RRM domain-containing protein (POLDIP3), Gallus gallus [Q5F4B6]

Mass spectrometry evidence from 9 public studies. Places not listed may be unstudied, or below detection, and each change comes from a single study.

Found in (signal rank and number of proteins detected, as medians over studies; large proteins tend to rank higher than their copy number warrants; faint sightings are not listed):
midbrain [no. 920 of 5800 (1 study)]
bursa of Fabricius (Gallus gallus with Reticuloendotheliosis virus) [no. 930 of 5600 (1 study)]
chondrogenic micromass culture [no. 1300 of 5900 (1 study)]
DT40 cells [no. 1600 of 5100 (2 studies, 1500 to 1700)]
brain [no. 1800 of 6300 (1 study)]
embryonic fibroblasts [no. 1300 of 2300 (1 study)]
liver [no. 3400 of 5300 (1 study)]

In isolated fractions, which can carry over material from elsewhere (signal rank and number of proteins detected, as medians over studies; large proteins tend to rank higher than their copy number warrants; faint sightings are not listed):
DT40 cells, chromatin [no. 1100 of 4200 (1 study)]

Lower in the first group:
chondrogenic micromass cultures from chicken embryonic limb bud chondroprogenitor cells; day 15 vs day 1 of chondrogenic culture: 7.1× (n=3)
chondrogenic micromass cultures from chicken embryonic limb bud chondroprogenitor cells; day 6 vs day 1 of chondrogenic culture: 4.1× (n=3)

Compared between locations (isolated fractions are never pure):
Gallus gallus embryo cells; migrasomes (collagen) vs cell body: 3.3× lower (n=3)
Gallus gallus embryo cells; migrasomes (trypsin) vs cell body: 3.6× lower (n=2)